Homo sapiens NAD-dependent protein deacylase sirtuin-6 (SIRT6)

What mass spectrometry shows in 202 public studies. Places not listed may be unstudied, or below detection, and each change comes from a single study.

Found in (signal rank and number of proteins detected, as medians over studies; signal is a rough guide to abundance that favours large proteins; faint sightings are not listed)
  iPSC-derived dopaminergic neurons	no. 1600 of 8800 (1 study)
  soleus muscle	no. 1700 of 5800 (1 study)
  LP-1 cells	no. 2500 of 8100 (1 study)
  THP-1 macrophages (Homo sapiens with Vaccinia virus)	no. 2300 of 7200 (1 study)
  fibroblasts	no. 2600 of 7600 (1 study)
  OPM-2 cells	no. 2900 of 8100 (1 study)
  MDA-MB-468 cells	no. 3400 of 11000 (1 study)
  OECM-1 cells	no. 2800 of 6700 (1 study)
  THP-1 macrophages	no. 2800 of 6300 (2 studies, 2000 to 3600)
  MOLT-4 cells	no. 2800 of 6100 (1 study)
  TEX cells	no. 2900 of 6800 (1 study)
  CD4+ T cells	no. 3200 of 7700 (1 study)
  SNU-423 cells	no. 3000 of 6600 (1 study)
  SUM159PT cells	no. 2900 of 6000 (2 studies, 2300 to 3600)
  U-937 cells	no. 2800 of 5500 (2 studies, 2400 to 3300)
  GP2d cells	no. 3200 of 6700 (1 study)
  MD55A3 cells	no. 3400 of 7700 (1 study)
  LS180 cells	no. 4100 of 11000 (1 study)
  HL-60 cells	no. 2500 of 3800 (1 study)
  OCI-AML2 cells	no. 2700 of 4400 (1 study)
  EBC-1 cells	no. 3400 of 7100 (1 study)
  SK-MEL-2 cells	no. 3700 of 8000 (1 study)
  HT-1080 cells	no. 3400 of 6600 (4 studies, 2500 to 5100)
  JeKo-1 cells	no. 3200 of 5500 (1 study)
  THP-1 cells	no. 3300 of 5900 (1 study)
  HepG2 cells	no. 3900 of 8200 (3 studies, 3100 to 6500)
  colorectal cancer organoids	no. 3400 of 6200 (1 study)
  OCI-AML3 cells	no. 2900 of 4300 (1 study)
  Hep3B2.1-7 cells	no. 3500 of 6600 (1 study)
  giant cell tumor of bone cells	no. 3800 of 7000 (1 study)
  OVCAR-8 cells	no. 3500 of 6000 (1 study)
  SK-MEL-147 cells	no. 4000 of 8000 (1 study)
  HEK293T cells (Homo sapiens with Severe acute respiratory syndrome coronavirus 2)	no. 3300 of 5200 (1 study)
  OV81.2 cells	no. 3900 of 7200 (1 study)
  DKFZ-BT40 cells	no. 3500 of 5600 (1 study)
  Kasumi-1 cells	no. 3100 of 4500 (1 study)
  Huh7 cells	no. 4100 of 7800 (6 studies, 3000 to 5600)
  neurons	no. 3600 of 5800 (1 study)
  MV4-11 cells	no. 4000 of 7400 (3 studies, 3800 to 4400)
  NCI-H660 cells	no. 4600 of 9500 (1 study)
  MFM223 and MDA-MB-231 cells	no. 3900 of 6900 (1 study)
  LPS141 cells	no. 4300 of 8200 (1 study)
  K562 cells	no. 4100 of 7400 (10 studies, middle half 3300 to 4500)
  22Rv1 cells	no. 4100 of 7300 (1 study)
  Ramos cells	no. 3900 of 6800 (1 study)
  LM2 cells	no. 4100 of 7400 (1 study)
  MM.1S cells	no. 4200 of 7600 (2 studies, 3700 to 4700)
  DKFZ-BT66 cells	no. 3600 of 5700 (1 study)
  LS1034 cells	no. 4300 of 7900 (1 study)
  D283 Med cells	no. 4700 of 9600 (1 study)
  NCI-H2030 cells	no. 4300 of 7900 (1 study)
  iPSC-derived myoblasts	no. 3700 of 5700 (1 study)
  OV231 cells	no. 4100 of 7200 (1 study)
  cultured cancer cells	no. 4400 of 8300 (1 study)
  1321N1 cells	no. 5100 of 11000 (1 study)
  U2OS cells	no. 4400 of 8000 (3 studies, 4100 to 6500)
  double-positive cells	no. 3800 of 5800 (1 study)
  telencephalic organoids	no. 3800 of 5900 (1 study)
  RKO cells	no. 4300 of 7300 (1 study)
  HaCaT cells (Homo sapiens with Human alphaherpesvirus 1)	no. 3800 of 5800 (1 study)
  LNCaP cells	no. 4700 of 8800 (1 study)
  H460 cells	no. 4100 of 6500 (1 study)
  DLD-1 cells	no. 4800 of 8900 (3 studies, 2900 to 5000)
  prostate cancer cells	no. 5000 of 9600 (1 study)
  A375 cells	no. 4600 of 8000 (4 studies, 3700 to 5100)
  T47D cells	no. 3900 of 5900 (1 study)
  HAP1 cells	no. 4700 of 8600 (3 studies, 4700 to 5700)
  iPSC-derived neurons	no. 4600 of 8100 (3 studies, 2500 to 5000)
  Jurkat cells	no. 4500 of 7600 (6 studies, 3300 to 5500)
  Flp-In T-REx 293 cells	no. 4700 of 8300 (1 study)
  NALM-6 cells	no. 4700 of 8100 (1 study)
  AML cells	no. 4000 of 6000 (3 studies, 3600 to 4400)
  iPSC-derived macrophages	no. 5000 of 9100 (1 study)
  cancer-associated fibroblasts	no. 4200 of 6400 (1 study)
  cancer cell lines	no. 4400 of 6900 (2 studies, 3700 to 5000)
  SIG-M5 cells	no. 4000 of 5800 (1 study)
  MOLM-13 cells	no. 4000 of 5800 (3 studies, 2300 to 4000)
  mesangial cells	no. 4400 of 6800 (1 study)
  iPSC-derived retinal pigment epithelium	no. 4600 of 7600 (1 study)
  HaCaT cells	no. 4900 of 8400 (3 studies, 3900 to 5900)
  dermal microvascular endothelial cells	no. 4400 of 6700 (2 studies, 4100 to 4700)
  NCI-H929 cells	no. 5000 of 8500 (1 study)
  HMy2.C1R cells	no. 4700 of 7700 (1 study)
  A431 cells	no. 4900 of 7900 (1 study)
  EA.hy926 cells	no. 4800 of 7900 (2 studies, 4700 to 5000)
  patient-derived tumoroids	no. 4400 of 6600 (1 study)
  KM12 cells	no. 4500 of 6700 (1 study)
  HT-29 cells	no. 5200 of 9100 (3 studies, 5100 to 6300)
  DAOY cells	no. 4600 of 7000 (1 study)
  T-ALL cells	no. 4800 of 7500 (1 study)
  colon organoids	no. 4700 of 7400 (1 study)
  HCT116 cells	no. 4700 of 7400 (9 studies, middle half 3700 to 5000)
  NCI-H1975 cells	no. 4900 of 7900 (1 study)
  HEK293T cells	no. 4800 of 7600 (11 studies, middle half 4600 to 5000)
  mesenchymal stem cells	no. 4800 of 7500 (1 study)
  induced pluripotent stem cells	no. 4900 of 7900 (7 studies, 3100 to 5900)
  embryonic stem cells	no. 4600 of 6900 (1 study)
  neural progenitor cells	no. 4800 of 7500 (2 studies, 4700 to 4900)
  HFFF-TERT fibroblasts (Homo sapiens with Human betaherpesvirus 5)	no. 4600 of 7000 (2 studies, 4300 to 5000)
  SK-N-BE(2) cells	no. 4800 of 7600 (1 study)
  induced neurons	no. 4600 of 6800 (2 studies, 4100 to 5100)
  melanoma cells	no. 4800 of 7400 (1 study)
  skin tumor	no. 4500 of 6500 (1 study)
  Merkel cell carcinoma xenograft tumor (Homo sapiens with Mus musculus)	no. 5800 of 11000 (1 study)
  cerebral organoids	no. 5000 of 7800 (1 study)
  T-REx-293 cells	no. 5300 of 8900 (1 study)
  iPSC-derived neuronal cells	no. 5000 of 7600 (1 study)
  MDA-MB-231 cells	no. 5500 of 9300 (2 studies, 5300 to 5700)
  MIA PaCa-2 cells	no. 5000 of 7700 (2 studies, 4000 to 6000)
  leukemic stem/progenitor cells	no. 5000 of 7800 (1 study)
  SW1990 cells	no. 4800 of 7000 (1 study)
  MCF7 and T47D cells	no. 4900 of 7400 (1 study)
  synovial membrane	no. 4800 of 7000 (1 study)
  bone marrow mesenchymal stem cells	no. 4800 of 7100 (1 study)
  MCF7 cells	no. 5100 of 7800 (5 studies, 3800 to 5700)
  SNU-C5 cells	no. 5200 of 8000 (1 study)
  HEK293 cells	no. 5300 of 8200 (11 studies, middle half 4100 to 5400)
  SH-SY5Y cells	no. 5300 of 8400 (4 studies, 4900 to 5600)
  Flp-In 293 cells	no. 5100 of 7700 (1 study)
  iPSC-derived cardiomyocytes	no. 6100 of 11000 (1 study)
  SW480 cells	no. 5500 of 8500 (1 study)
  aortic endothelial cells	no. 5500 of 8600 (1 study)
  A549 cells (Homo sapiens with Influenza A virus)	no. 5600 of 8800 (2 studies, 5000 to 6100)
  KYSE-270 cells	no. 5400 of 8300 (1 study)
  SNU-C5 cells (Homo sapiens with Escherichia coli)	no. 5700 of 9100 (1 study)
  mobilized peripheral blood CD34+ cells	no. 5500 of 8300 (1 study)
  SK-MEL-28 cells	no. 6300 of 11000 (1 study)
  medulloblastoma	no. 5500 of 8200 (1 study)
  iPSC-derived neural cells	no. 5500 of 8300 (1 study)
  OCI-Ly1 cells	no. 5400 of 7900 (1 study)
  BLM cells	no. 5400 of 7700 (1 study)
  medulloblastoma tumor	no. 5600 of 8300 (1 study)
  lung endothelial cells	no. 5600 of 8500 (1 study)
  A549 cells	no. 5500 of 8200 (6 studies, 3900 to 6400)
  OVCAR-3 cells	no. 5700 of 8700 (2 studies, 4600 to 6800)
  HEK293 Flp-In cells	no. 5700 of 8400 (1 study)
  JJN-3 cells	no. 5700 of 8400 (1 study)
  MEL202 R625G-DEG cells	no. 5500 of 7900 (1 study)
  PC-3 cells	no. 5900 of 9000 (1 study)
  TT cells	no. 5600 of 8100 (1 study)
  kidney endothelial cells	no. 5800 of 8500 (1 study)
  brain endothelial cells	no. 5900 of 8500 (1 study)
  HUVEC	no. 6000 of 8900 (2 studies, 5900 to 6100)
  SW1463 cells	no. 6000 of 8600 (1 study)

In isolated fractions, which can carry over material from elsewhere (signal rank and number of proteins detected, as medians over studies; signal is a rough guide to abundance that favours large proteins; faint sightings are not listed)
  Jurkat cells, extracellular vesicles	no. 580 of 4600 (1 study)

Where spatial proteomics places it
  nucleus	NCI-H1568 cells, NCI-H1975 cells, NCI-H2009 cells, NCI-H727 cells, HEK293 cells
  nucleosol	HCC827 cells, MCF7 cells, NCI-H322 cells

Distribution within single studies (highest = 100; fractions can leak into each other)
  HuH-1 cells 100, PLC/PRF/5 cells 17, HuH-6 cells 14, Huh7 cells 14, down to SNU-182 cells 1
  SK-MEL-2 cells 100, Jurkat cells 95, SK-MEL-147 cells 79, K562 cells 77, down to BLM cells 34
  HuH-1 cells 100, PLC/PRF/5 cells 17, Huh-6 cells 14, Huh7 cells 14, down to PH5CM-LTb1 cells 1
  fractions of neural stem cells: nucleus 100, whole 71, cytosol 32

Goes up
  primary B cells isolated from human peripheral blood and cultured; EBV infection (2 days) vs uninfected: 1.4× (n=3)
  human HMC3 microglial cells; narciclasine (24 h) vs DMSO: 2.1× (n=3)
  H9 human embryonic stem cells differentiating into induced neurons by NGN2 induction; day 8 vs day 0 of neuronal differentiation: 1.4× (n=2)
  human induced pluripotent stem cells 201B7 vs human dermal fibroblasts HDF1388 in culture; iPSC 201B7 vs parental dermal fibroblasts: 2.6× (n=3)
  human K562 chronic myeloid leukemia cells and their imatinib-resistant derivative ImR; imatinib-resistant ImR vs parental K562, both drug-free: 1.4× (n=4)
  human MCF-7 breast cancer cells; FGF2 (24 h) vs control: 1.5× (n=3)
  human MCF-7 breast cancer cells; FGF4 (24 h) vs control: 2.3× (n=3)
  human SH-SY5Y neuroblastoma cells; retinoic acid then retinoic acid plus TPA in 10% FBS for 6 days vs undifferentiated: 1.9× (n=3)
  chromatin fraction of human U2OS cells; H2O2 (60 min) vs untreated: 1.7× (n=4)
  human UM-Chor1 chordoma cells expressing Cas9; TBXT-inhibiting DARPin D4 vs control DARPin E3_5, both with non-targeting sgRNA: 1.7× (n=3)

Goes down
  human HCT116 cells; indisulam (24 h) vs DMSO: 1.7× (n=6)
  proliferative early-passage human IMR90 lung fibroblasts; DMAG-17 (3 days) vs untreated: 1.9× (n=3)
  human iPSC-derived cardiomyocytes; day 60 vs day 5 of maturation, cTnC D65A mutant: quantified only in D65A day 5 (n=3)
  human KOLF2.1J iPSCs differentiated into neurons in culture; day 7 of neuronal differentiation vs undifferentiated iPSCs: 2.6× (n=5)
  human KOLF2.1J iPSCs differentiated into neurons in culture; day 10 of neuronal differentiation vs undifferentiated iPSCs: 2× (n=5)
  human KOLF2.1J iPSCs differentiated into neurons in culture; day 14 of neuronal differentiation vs undifferentiated iPSCs: 3.2× (n=5)
  human KOLF2.1J iPSCs differentiated into neurons in culture; day 21 of neuronal differentiation vs undifferentiated iPSCs: 4.8× (n=5)
  human Ff-I01 iPSCs differentiated into hepatocyte-like cells in 2D culture; day 11 of differentiation vs day 0 iPSCs: 1.6× (n=3)
  human Ff-I01 iPSCs differentiated into hepatocyte-like cells in 2D culture; day 13 of differentiation vs day 0 iPSCs: 2× (n=3)
  human Ff-I01 iPSCs differentiated into hepatocyte-like cells in 2D culture; day 17 of differentiation vs day 0 iPSCs: 2.2× (n=2)
  human Ff-I01 iPSCs differentiated into hepatocyte-like cells in 2D culture; day 21 of differentiation vs day 0 iPSCs: 1.6× (n=3)
  human LNCaP prostate cancer cells vs human RWPE-1 benign prostate epithelial cells; LNCaP prostate cancer cells vs benign RWPE-1 cells, both in MEM: 1.6× (n=3)
  human PANC-1 pancreatic cancer cells; RMC-7977 (168 h) vs DMSO: 2× (n=3)
  human pancreatic ductal adenocarcinoma cells; sotorasib (3 days) vs DMSO: 1.6× (n=3)
  human PC3 prostate cancer cells vs human RWPE-1 benign prostate epithelial cells; PC3 prostate cancer cells vs benign RWPE-1 cells, both in MEM: 1.6× (n=3)
  human ReNcell neural stem cells differentiated into neurons; day 8 vs day 0 of neuronal induction, 2D culture: 1.8× (n=2)
  human ReNcell neural stem cells differentiated into neurons; day 18 vs day 0 of neuronal induction, 2D culture: 1.9× (n=2)
  human RPE1 cells arrested in G1 with palbociclib; enlarged cells vs contact-inhibited cells, both in palbociclib for 6 days: 1.3× (n=3)
  human SKOV3-IP1 ovarian cancer cells; 500 nM decitabine vs untreated: quantified only in control (n=3)
  human U251 glioblastoma cells under continuous temozolomide treatment; temozolomide for 6 days vs untreated: 3.4× (n=5)
  human U251 glioblastoma cells under continuous temozolomide treatment; temozolomide for 10 days vs untreated: 2.5× (n=5)

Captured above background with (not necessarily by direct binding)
  biotinylated DNA pull-downs from nuclear extracts of human glioblastoma stem cells; IQGAP3 promoter region 2 DNA pull-down vs control pull-down: quantified only in promoter region 2 (n=2)
  streptavidin-bead pull-downs from human HEK293T cell lysate; nucleosome pull-down vs empty beads: quantified only in nucleosome (n=3)
  streptavidin-bead pull-downs from human HEK293T cell lysate; chromatosome (unmodified H1.2) pull-down vs empty beads: quantified only in chromatosome unmodified (n=3)
  Af1521 macrodomain pull-downs from human HEK293T cells expressing YFP-PARP14 vs empty control-bead pull-downs from human HEK293T cells expressing YFP-PARP14; Af1521 beads vs empty beads, with macrodomain 1 mutant PARP14 expressed: 2.6× (n=5, technical repeats)

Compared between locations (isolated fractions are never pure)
  extracellular vesicles from conditioned medium of human Jurkat cells; 100,000 g pellet vs 10,000 g pellet: quantified only in 10K pellet (n=3)
  human neural stem cells; nucleus vs cytosol: 3.1× higher (n=4)

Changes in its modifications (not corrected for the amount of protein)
  K170 acetylation (Q8N6T7): human HAP1 cells; MS-275 (3 µM, 24 h) vs untreated: 1.3× higher (n=3)
  S303 phosphorylation (Q8N6T7): human retinal pigment epithelial cells; okadaic acid vs untreated: 1.5× lower (n=3)
  S326 phosphorylation (Q8N6T7): human pancreatic ductal adenocarcinoma cells; copanlisib plus subasumstat (24 h) vs vehicle control (24 h): 1.7× higher (n=3)
  T294 phosphorylation (Q8N6T7): human skin-derived mast cells cultured from skin; SCF (8 min) vs untreated: 1.5× lower (n=3)
  T294 phosphorylation (Q8N6T7): human skin-derived mast cells cultured from foreskin tissue; SCF (8 min) vs untreated: 1.5× lower (n=3)
  T337 phosphorylation (Q8N6T7): human pancreatic islets from an organ donor; GLP-1 (100 nM) vs buffer with 10 mM glucose: 29× higher (n=4)
  T337 phosphorylation (Q8N6T7): human pancreatic islets from an organ donor; semaglutide (100 nM) vs buffer with 10 mM glucose: 33× higher (n=4)